Title: Endothelin converting enzyme 1 (ECE1), Canis lupus [F1PK66]

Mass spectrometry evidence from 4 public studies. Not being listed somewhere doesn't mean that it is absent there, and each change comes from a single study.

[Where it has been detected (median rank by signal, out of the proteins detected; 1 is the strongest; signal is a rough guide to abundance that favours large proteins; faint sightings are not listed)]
  endothelial colony-forming cells | rank 1500 of 7200 (1 study)

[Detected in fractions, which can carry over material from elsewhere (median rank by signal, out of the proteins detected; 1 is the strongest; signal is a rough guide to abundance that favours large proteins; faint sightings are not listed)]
  dog uterine stromal cells, extracellular vesicles | rank 200 of 2200 (1 study)

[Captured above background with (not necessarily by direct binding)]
  anti-GFP pull-downs from MDCK-C7 cells expressing tagged human claudins or GFP; claudin 18.1 pull-down vs GFP alone: quantified only in Claudin 18.1 (n=4)
  streptavidin pull-downs of APEX2 proximity-labelled proteins from MDCK-II cells; Pals1-APEX2-EGFP with H2O2 (0 min) vs no-peroxide control: quantified only in Pals1 0 min (n=3)